Gallus gallus PPME1 (Protein phosphatase methylesterase 1)

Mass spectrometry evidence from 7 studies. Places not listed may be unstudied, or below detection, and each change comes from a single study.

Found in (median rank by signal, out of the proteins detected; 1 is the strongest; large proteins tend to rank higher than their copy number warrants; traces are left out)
* brain — #530 of 6300 (1 study)
* chondrogenic micromass culture — #540 of 5900 (1 study)
* midbrain — #1700 of 5800 (1 study)
* DT40 cells — #1900 of 5100 (2 studies, 1800 to 2000)
* liver — #2800 of 5300 (1 study)
* bursa of Fabricius (Gallus gallus with Reticuloendotheliosis virus) — #3400 of 5600 (1 study)

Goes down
* day 15 vs day 1 of chondrogenic culture [chondrogenic micromass cultures from chicken embryonic limb bud chondroprogenitor cells]: 2.4-fold (n=3)
* day 6 vs day 1 of chondrogenic culture [chondrogenic micromass cultures from chicken embryonic limb bud chondroprogenitor cells]: 1.7-fold (n=3)